**Oreochromis niloticus p4hb – Protein disulfide-isomerase**

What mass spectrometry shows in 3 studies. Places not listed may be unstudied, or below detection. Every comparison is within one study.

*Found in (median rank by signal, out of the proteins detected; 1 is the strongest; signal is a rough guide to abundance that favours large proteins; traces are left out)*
* kidney: rank 110 of 1100 (1 study)
* sperm: rank 440 of 2700 (1 study)

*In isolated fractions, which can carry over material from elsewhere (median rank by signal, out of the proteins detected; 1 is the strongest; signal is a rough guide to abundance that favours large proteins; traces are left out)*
* scales, hot-water extracted gelatin: rank 76 of 300 (1 study)